Proteins secreted into serum-free medium by human hTERT-RPE1 retinal pigment epithelial cells (1 to 271 of 542)

Retinal pigment epithelial cells support the neural retina, partly by secreting signalling molecules and helping to keep the eye immune-privileged. hTERT-RPE1 is a telomerase-immortalised human RPE cell line. Cells were grown with heavy or light SILAC amino acids and given either no treatment or poly(I:C), a synthetic double-stranded RNA that mimics viral RNA and activates TLR3. After 18 hours they were washed and conditioned in serum-free medium for 6 hours, and the heavy and light media were then combined, so this profile covers resting and stimulated secretion together.

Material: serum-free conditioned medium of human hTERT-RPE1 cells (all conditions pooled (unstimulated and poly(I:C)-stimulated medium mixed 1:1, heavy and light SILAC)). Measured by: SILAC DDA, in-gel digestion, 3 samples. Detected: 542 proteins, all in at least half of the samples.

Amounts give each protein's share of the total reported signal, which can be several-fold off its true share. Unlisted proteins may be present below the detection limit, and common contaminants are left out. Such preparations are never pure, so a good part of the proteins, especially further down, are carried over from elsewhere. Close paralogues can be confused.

- PTX3 (Pentraxin-related protein PTX3) [P26022]; 14%
- FN1 (Fibronectin) [P02751]; 9.1%
- MMP2 (72 kDa type IV collagenase) [P08253]; 5.7%
- AGRN (Agrin) [O00468]; 5.2%
- VCAN (Versican core protein) [P13611]; 4.6%
- IGFBP7 (Insulin-like growth factor-binding protein 7) [Q16270]; 4.2%
- SERPINE1 (Plasminogen activator inhibitor 1) [P05121]; 4%
- THBS1 (Thrombospondin-1) [P07996]; 4%
- SRGN (Serglycin) [P10124]; 3.9%
- ENO1 (Alpha-enolase) [P06733]; 2.4%
- SPOCK1 (Testican-1) [Q08629]; 2.1%
- QSOX1 (Sulfhydryl oxidase 1) [O00391]; 2%
- LDHA (L-lactate dehydrogenase A chain) [P00338]; 1.5%
- STC2 (Stanniocalcin-2) [O76061]; 1.3%
- ACTG1 (Actin, cytoplasmic 2) [P63261]; 1.1%
- SEMA7A (Semaphorin-7A) [O75326]; 1.1%
- GAPDH (Glyceraldehyde-3-phosphate dehydrogenase) [P04406]; 1%
- SFRP1 (Secreted frizzled-related protein 1) [Q8N474]; 0.96%
- HSPA8 (Heat shock cognate 71 kDa protein) [P11142]; 0.85%
- NRP1 (Neuropilin-1) [O14786]; 0.77%
- PLOD1 (Procollagen-lysine,2-oxoglutarate 5-dioxygenase 1) [Q02809]; 0.69%
- PLOD2 (Procollagen-lysine,2-oxoglutarate 5-dioxygenase 2) [O00469]; 0.64%
- ALDOA (Fructose-bisphosphate aldolase A) [P04075]; 0.61%
- TKT (Transketolase) [P29401]; 0.59%
- PKM (Pyruvate kinase PKM) [P14618]; 0.57%
- EFEMP1 (EGF-containing fibulin-like extracellular matrix protein 1) [Q12805]; 0.54%
- PLAT (Tissue-type plasminogen activator) [P00750]; 0.53%
- ACTN4 (Alpha-actinin-4) [O43707]; 0.52%
- LGALS3BP (Galectin-3-binding protein) [Q08380]; 0.52%
- MSN (Moesin) [P26038]; 0.49%
- LOXL2 (Lysyl oxidase homolog 2) [Q9Y4K0]; 0.48%
- CLSTN1 (Calsyntenin-1) [O94985]; 0.47%
- TPI1 (Triosephosphate isomerase) [P60174]; 0.45%
- PGAM1 (Phosphoglycerate mutase 1) [P18669]; 0.42%
- LAMC1 (Laminin subunit gamma-1) [P11047]; 0.41%
- HSPA5 (Endoplasmic reticulum chaperone BiP) [P11021]; 0.4%
- GPC1 (Glypican-1) [P35052]; 0.39%
- YWHAZ (14-3-3 protein zeta/delta) [P63104]; 0.39%
- PDIA3 (Protein disulfide-isomerase A3) [P30101]; 0.39%
- HSP90AB1 (Heat shock protein HSP 90-beta) [P08238]; 0.39%
- TGFBI (Transforming growth factor-beta-induced protein ig-h3) [Q15582]; 0.38%
- IGFBP3 (Insulin-like growth factor-binding protein 3) [P17936]; 0.38%
- TUBA1B/TUBA4A (Tubulin alpha-1B chain) [P68363]; 0.38%
- LAMB1 (Laminin subunit beta-1) [P07942]; 0.35%
- SPARC (SPARC) [P09486]; 0.33%
- ADAMTS12 (A disintegrin and metalloproteinase with thrombospondin motifs 12) [P58397]; 0.32%
- CTSD (Cathepsin D) [P07339]; 0.32%
- CTSC (Dipeptidyl peptidase 1) [P53634]; 0.32%
- STC1 (Stanniocalcin-1) [P52823]; 0.3%
- IL6 (Interleukin-6) [P05231]; 0.3%
- PPIA (Peptidyl-prolyl cis-trans isomerase A) [P62937]; 0.29%
- TIMP1 (Metalloproteinase inhibitor 1) [P01033]; 0.29%
- VCL (Vinculin) [P18206]; 0.28%
- CFH (Complement factor H) [P08603]; 0.27%
- CXCL8 (Interleukin-8) [P10145]; 0.27%
- PPIB (Peptidyl-prolyl cis-trans isomerase B) [P23284]; 0.27%
- LAMA4 (Laminin subunit alpha-4) [Q16363]; 0.26%
- FLNA (Filamin-A) [P21333]; 0.25%
- TIMP2 (Metalloproteinase inhibitor 2) [P16035]; 0.25%
- C1R (Complement C1r subcomponent) [P00736]; 0.25%
- NID2 (Nidogen-2) [Q14112]; 0.25%
- LDHB (L-lactate dehydrogenase B chain) [P07195]; 0.24%
- FBN1 (Fibrillin-1) [P35555]; 0.24%
- SDC4 (Syndecan-4) [P31431]; 0.23%
- YWHAE (14-3-3 protein epsilon) [P62258]; 0.22%
- CSPG4 (Chondroitin sulfate proteoglycan 4) [Q6UVK1]; 0.22%
- PLOD3 (Multifunctional procollagen lysine hydroxylase and glycosyltransferase LH3) [O60568]; 0.21%
- EZR (Ezrin) [P15311]; 0.21%
- PGK1 (Phosphoglycerate kinase 1) [P00558]; 0.2%
- SERPINE2 (Glia-derived nexin) [P07093]; 0.2%
- CTSB (Cathepsin B) [P07858]; 0.2%
- INHBA (Inhibin beta A chain) [P08476]; 0.17%
- AXL (Tyrosine-protein kinase receptor UFO) [P30530]; 0.17%
- EEF2 (Elongation factor 2) [P13639]; 0.17%
- LGMN (Legumain) [Q99538]; 0.17%
- PSAP (Prosaposin) [P07602]; 0.16%
- C3 (Complement C3) [P01024]; 0.15%
- CALR (Calreticulin) [P27797]; 0.15%
- CTSL (Procathepsin L) [P07711]; 0.15%
- CFL1 (Cofilin-1) [P23528]; 0.15%
- TFPI2 (Tissue factor pathway inhibitor 2) [P48307]; 0.15%
- GPI (Glucose-6-phosphate isomerase) [P06744]; 0.15%
- ACTN1 (Alpha-actinin-1) [P12814]; 0.14%
- PXDN (Peroxidasin homolog) [Q92626]; 0.14%
- FSTL1 (Follistatin-related protein 1) [Q12841]; 0.14%
- VIM (Vimentin) [P08670]; 0.13%
- C1S (Complement C1s subcomponent) [P09871]; 0.13%
- APLP2 (Amyloid beta precursor like protein 2) [Q06481]; 0.13%
- CD44 (CD44 antigen) [P16070]; 0.13%
- GAS6 (Growth arrest-specific protein 6) [Q14393]; 0.13%
- NME1-NME2 (Nucleoside diphosphate kinase) [Q32Q12]; 0.13%
- SERPINB2 (Plasminogen activator inhibitor 2) [P05120]; 0.12%
- RPL10A (Large ribosomal subunit protein uL1) [P62906]; 0.12%
- HSP90B1 (Endoplasmin) [P14625]; 0.11%
- TUBB (Tubulin beta chain) [P07437]; 0.1%
- CPA4 (Carboxypeptidase A4) [Q9UI42]; 0.1%
- LAMA5 (Laminin subunit alpha-5) [O15230]; 0.1%
- SEMA3C (Semaphorin-3C) [Q99985]; 0.1%
- ALCAM (CD166 antigen) [Q13740]; 0.1%
- WDR1 (WD repeat-containing protein 1) [O75083]; 0.099%
- TALDO1 (Transaldolase) [P37837]; 0.099%
- YWHAG (14-3-3 protein gamma) [P61981]; 0.097%
- CCBE1 (Collagen and calcium-binding EGF domain-containing protein 1) [Q6UXH8]; 0.097%
- PLAU (Urokinase-type plasminogen activator) [P00749]; 0.096%
- GDI2 (Rab GDP dissociation inhibitor beta) [P50395]; 0.096%
- HTRA1 (Serine protease HTRA1) [Q92743]; 0.096%
- HHIP (Hedgehog-interacting protein) [Q96QV1]; 0.096%
- LDLR (Low-density lipoprotein receptor) [P01130]; 0.095%
- FUCA2 (Plasma alpha-L-fucosidase) [Q9BTY2]; 0.092%
- GGH (Gamma-glutamyl hydrolase) [Q92820]; 0.09%
- B2M (Beta-2-microglobulin) [P61769]; 0.085%
- LMNA (Prelamin-A/C) [P02545]; 0.083%
- TFPI (Tissue factor pathway inhibitor) [P10646]; 0.08%
- ACLY (ATP-citrate synthase) [P53396]; 0.078%
- ANXA2/ANXA2P2 (Annexin A2) [P07355]; 0.078%
- CTSS (Cathepsin S) [P25774]; 0.077%
- MDH1 (Malate dehydrogenase, cytoplasmic) [P40925]; 0.075%
- HEXB (Beta-hexosaminidase subunit beta) [P07686]; 0.075%
- VCP (Transitional endoplasmic reticulum ATPase) [P55072]; 0.075%
- SEMA3A (Semaphorin-3A) [Q14563]; 0.074%
- IGFBP6 (Insulin-like growth factor-binding protein 6) [P24592]; 0.073%
- CST3 (Cystatin-C) [P01034]; 0.069%
- HSP90AA1 (Heat shock protein HSP 90-alpha) [P07900]; 0.068%
- YWHAQ (14-3-3 protein theta) [P27348]; 0.067%
- NUCB1 (Nucleobindin-1) [Q02818]; 0.067%
- GALNT2 (Polypeptide N-acetylgalactosaminyltransferase 2) [Q10471]; 0.066%
- BLTP2 (Bridge-like lipid transfer protein family member 2) [Q14667]; 0.066%, seen in 2 of 3
- APP (Amyloid-beta precursor protein) [P05067]; 0.064%
- CLTC (Clathrin heavy chain 1) [Q00610]; 0.063%
- FST (Follistatin) [P19883]; 0.063%
- P4HB (Protein disulfide-isomerase) [P07237]; 0.061%
- ECM1 (Extracellular matrix protein 1) [Q16610]; 0.06%
- COL4A2 (Collagen alpha-2(IV) chain) [P08572]; 0.06%
- CHRDL1 (Chordin-like protein 1) [Q9BU40]; 0.054%
- CCN1 (CCN family member 1) [O00622]; 0.052%
- TXNRD1 (Thioredoxin reductase 1, cytoplasmic) [Q16881]; 0.052%
- PFN1 (Profilin-1) [P07737]; 0.05%
- ESM1 (Endothelial cell-specific molecule 1) [Q9NQ30]; 0.05%
- B4GALT1 (Beta-1,4-galactosyltransferase 1) [P15291]; 0.049%
- TGM2 (Protein-glutamine gamma-glutamyltransferase 2) [P21980]; 0.048%
- COL12A1 (Collagen alpha-1(XII) chain) [Q99715]; 0.047%
- COTL1 (Coactosin-like protein) [Q14019]; 0.047%
- DKK3 (Dickkopf-related protein 3) [Q9UBP4]; 0.047%
- PRDX1 (Peroxiredoxin-1) [Q06830]; 0.045%
- LTBP1 (Latent-transforming growth factor beta-binding protein 1) [Q14766]; 0.044%
- NID1 (Nidogen-1) [P14543]; 0.044%
- RPS8 (Small ribosomal subunit protein eS8) [P62241]; 0.043%
- FAM20C (Extracellular serine/threonine protein kinase FAM20C) [Q8IXL6]; 0.042%
- CCT8 (T-complex protein 1 subunit theta) [P50990]; 0.042%
- ERAP1 (Endoplasmic reticulum aminopeptidase 1) [Q9NZ08]; 0.042%
- EIF4A1 (Eukaryotic initiation factor 4A-I) [P60842]; 0.042%
- SPTBN1 (Spectrin beta chain, non-erythrocytic 1) [Q01082]; 0.04%
- PTN (Pleiotrophin) [P21246]; 0.039%
- RPS27A (Ubiquitin-ribosomal protein eS31 fusion protein) [P62979]; 0.039%
- MAMDC2 (MAM domain-containing protein 2) [Q7Z304]; 0.039%, seen in 2 of 3
- FSCN1 (Fascin) [Q16658]; 0.039%
- MDK (Midkine) [P21741]; 0.039%
- PLS3 (Plastin-3) [P13797]; 0.038%
- GOT1 (Aspartate aminotransferase, cytoplasmic) [P17174]; 0.038%
- YWHAB (14-3-3 protein beta/alpha) [P31946]; 0.036%
- HLA-C (HLA class I histocompatibility antigen, C alpha chain) [P10321]; 0.035%
- PRSS23 (Serine protease 23) [O95084]; 0.034%
- SRPX (Sushi repeat-containing protein SRPX) [P78539]; 0.034%, seen in 2 of 3
- YWHAH (14-3-3 protein eta) [Q04917]; 0.034%
- CCN3 (CCN family member 3) [P48745]; 0.034%
- RPS18 (Small ribosomal subunit protein uS13) [P62269]; 0.033%
- MET (Hepatocyte growth factor receptor) [P08581]; 0.033%
- PSMA6 (Proteasome subunit alpha type-6) [P60900]; 0.032%
- NPC2 (NPC intracellular cholesterol transporter 2) [P61916]; 0.032%
- PSMB2 (Proteasome subunit beta type-2) [P49721]; 0.032%
- NCL (Nucleolin) [P19338]; 0.032%
- P3H1 (Prolyl 3-hydroxylase 1) [Q32P28]; 0.032%
- DCBLD2 (Discoidin, CUB and LCCL domain-containing protein 2) [Q96PD2]; 0.031%
- MINPP1 (Multiple inositol polyphosphate phosphatase 1) [Q9UNW1]; 0.031%
- RPS11 (Small ribosomal subunit protein uS17) [P62280]; 0.031%
- LRP1 (Prolow-density lipoprotein receptor-related protein 1) [Q07954]; 0.031%
- HEXA (Beta-hexosaminidase subunit alpha) [P06865]; 0.03%
- ACTB (Actin, cytoplasmic 1) [P60709]; 0.03%
- GALNT16 (Polypeptide N-acetylgalactosaminyltransferase 16) [Q8N428]; 0.029%, seen in 2 of 3
- GSTP1 (Glutathione S-transferase P) [P09211]; 0.029%
- RPSA (Small ribosomal subunit protein uS2) [P08865]; 0.029%
- GRN (Progranulin) [P28799]; 0.029%
- CSF1 (Macrophage colony-stimulating factor 1) [P09603]; 0.028%
- RAN (GTP-binding nuclear protein Ran) [P62826]; 0.028%
- PEBP1 (Phosphatidylethanolamine-binding protein 1) [P30086]; 0.028%
- CDH6 (Cadherin-6) [P55285]; 0.028%
- PGD (6-phosphogluconate dehydrogenase, decarboxylating) [P52209]; 0.028%
- RPS19 (Small ribosomal subunit protein eS19) [P39019]; 0.028%
- ARPC4 (Actin-related protein 2/3 complex subunit 4) [P59998]; 0.028%
- RPS3A (Small ribosomal subunit protein eS1) [P61247]; 0.028%
- EXT1 (Exostosin-1) [Q16394]; 0.027%, seen in 2 of 3
- PRDX2 (Peroxiredoxin-2) [P32119]; 0.027%
- GSTO1 (Glutathione S-transferase omega-1) [P78417]; 0.027%
- HSPG2 (Basement membrane-specific heparan sulfate proteoglycan core protein) [P98160]; 0.027%
- SPTAN1 (Spectrin alpha chain, non-erythrocytic 1) [Q13813]; 0.027%
- ARHGDIA (Rho GDP-dissociation inhibitor 1) [P52565]; 0.027%
- MYH9 (Myosin-9) [P35579]; 0.026%
- CCN2 (CCN family member 2) [P29279]; 0.026%
- UCHL1 (Ubiquitin carboxyl-terminal hydrolase isozyme L1) [P09936]; 0.026%
- RPS25 (Small ribosomal subunit protein eS25) [P62851]; 0.025%
- RPS13 (Small ribosomal subunit protein uS15) [P62277]; 0.025%
- RARRES1 (Retinoic acid receptor responder protein 1) [P49788]; 0.025%
- RPS5 (Small ribosomal subunit protein uS7) [P46782]; 0.024%
- CFB (Complement factor B) [P00751]; 0.024%
- PSMA3 (Proteasome subunit alpha type-3) [P25788]; 0.023%
- CD109 (CD109 antigen) [Q6YHK3]; 0.023%
- RPS16 (Small ribosomal subunit protein uS9) [P62249]; 0.023%
- PSMA2 (Proteasome subunit alpha type-2) [P25787]; 0.023%
- PSMA1 (Proteasome subunit alpha type-1) [P25786]; 0.023%
- PDIA6 (Protein disulfide-isomerase A6) [Q15084]; 0.023%
- UBA1 (Ubiquitin-like modifier-activating enzyme 1) [P22314]; 0.022%
- TFRC (Transferrin receptor protein 1) [P02786]; 0.022%
- GOT2 (Aspartate aminotransferase, mitochondrial) [P00505]; 0.021%
- ADAMTS1 (A disintegrin and metalloproteinase with thrombospondin motifs 1) [Q9UHI8]; 0.021%
- SERPINH1 (Serpin H1) [P50454]; 0.021%
- GALNT10 (Polypeptide N-acetylgalactosaminyltransferase 10) [Q86SR1]; 0.021%
- HSPD1 (60 kDa heat shock protein, mitochondrial) [P10809]; 0.021%, seen in 2 of 3
- RPS3 (Small ribosomal subunit protein uS3) [P23396]; 0.02%
- EDIL3 (EGF-like repeat and discoidin I-like domain-containing protein 3) [O43854]; 0.02%
- RPL18 (Large ribosomal subunit protein eL18) [Q07020]; 0.02%
- HSPA1B/HSPA1A (Heat shock 70 kDa protein 1B) [P0DMV9]; 0.02%
- TGFB2 (Transforming growth factor beta-2 proprotein) [P61812]; 0.019%
- HSPA4 (Heat shock 70 kDa protein 4) [P34932]; 0.019%
- PSMA7 (Proteasome subunit alpha type-7) [O14818]; 0.019%
- EEF1A1P5/EEF1A1 (Putative elongation factor 1-alpha-like 3) [Q5VTE0]; 0.019%
- RPS17 (Small ribosomal subunit protein eS17) [P08708]; 0.019%
- COL4A1 (Collagen alpha-1(IV) chain) [P02462]; 0.019%
- VASN (Vasorin) [Q6EMK4]; 0.019%
- WARS1 (Tryptophan--tRNA ligase, cytoplasmic) [P23381]; 0.019%
- GREM1 (Gremlin-1) [O60565]; 0.018%
- TAGLN2 (Transgelin-2) [P37802]; 0.018%
- RPL7 (Large ribosomal subunit protein uL30) [P18124]; 0.018%
- TGFB1 (Transforming growth factor beta-1 proprotein) [P01137]; 0.018%
- PSMB5 (Proteasome subunit beta type-5) [P28074]; 0.017%
- LGALS1 (Galectin-1) [P09382]; 0.017%
- FLNB (Filamin-B) [O75369]; 0.017%
- CCT3 (T-complex protein 1 subunit gamma) [P49368]; 0.017%
- RPL12 (Large ribosomal subunit protein uL11) [P30050]; 0.017%
- TARS1 (Threonine--tRNA ligase 1, cytoplasmic) [P26639]; 0.017%
- FASN (Fatty acid synthase) [P49327]; 0.017%
- RPL5 (Large ribosomal subunit protein uL18) [P46777]; 0.017%
- B4GALT5 (Beta-1,4-galactosyltransferase 5) [O43286]; 0.017%, seen in 2 of 3
- RNASE4 (Ribonuclease 4) [P34096]; 0.016%
- WNT5A (Protein Wnt-5a) [P41221]; 0.016%
- PSMB4 (Proteasome subunit beta type-4) [P28070]; 0.016%
- CCT2 (T-complex protein 1 subunit beta) [P78371]; 0.016%
- AKR1A1 (Aldo-keto reductase family 1 member A1) [P14550]; 0.016%, seen in 2 of 3
- B4GAT1 (Beta-1,4-glucuronyltransferase 1) [O43505]; 0.016%
- PLEC (Plectin) [Q15149]; 0.016%
- ARPC5 (Actin-related protein 2/3 complex subunit 5) [O15511]; 0.015%, seen in 2 of 3
- TXNDC5 (Thioredoxin domain-containing protein 5) [Q8NBS9]; 0.015%
- DHFR2/DHFR (Dihydrofolate reductase 2, mitochondrial) [Q86XF0]; 0.015%
- PSMA4 (Proteasome subunit alpha type-4) [P25789]; 0.015%
- PSMB1 (Proteasome subunit beta type-1) [P20618]; 0.015%
- PSMB6 (Proteasome subunit beta type-6) [P28072]; 0.015%
- GDF6 (Growth/differentiation factor 6) [Q6KF10]; 0.015%
- GLA (Alpha-galactosidase A) [P06280]; 0.014%
- PAM (Peptidyl-glycine alpha-amidating monooxygenase) [P19021]; 0.014%
- EXT2 (Exostosin-2) [Q93063]; 0.014%
- RPL30 (Large ribosomal subunit protein eL30) [P62888]; 0.014%
- CCT4 (T-complex protein 1 subunit delta) [P50991]; 0.014%
- THBS3 (Thrombospondin-3) [P49746]; 0.014%
- RPS9 (Small ribosomal subunit protein uS4) [P46781]; 0.013%
- DDX39B/DDX39A (Spliceosome RNA helicase DDX39B) [Q13838]; 0.013%, seen in 2 of 3
- PRDX6 (Peroxiredoxin-6) [P30041]; 0.013%
- TAGLN (Transgelin) [Q01995]; 0.013%
- MMP1 (Interstitial collagenase) [P03956]; 0.013%
- TPM3 (Tropomyosin alpha-3 chain) [P06753]; 0.013%, seen in 2 of 3
- RPL4 (Large ribosomal subunit protein uL4) [P36578]; 0.013%, seen in 2 of 3
- SRPX2 (Sushi repeat-containing protein SRPX2) [O60687]; 0.013%
- ACTR3 (Actin-related protein 3) [P61158]; 0.013%

Secreted extracellular matrix and matrix-remodelling proteins lead the list, including fibronectin, agrin, versican, MMP2 and thrombospondin-1, along with IGF-binding proteins and PAI-1. The pentraxin PTX3 and the cytokine IL6 are inflammation-inducible, and the stimulated half of the pool may contribute to their levels. Glycolytic enzymes, actin and chaperones such as ENO1, LDHA, GAPDH and HSPA8 are probably released from leaking or dying cells rather than secreted. Values are each protein's share of the total signal in the pooled medium, not absolute amounts.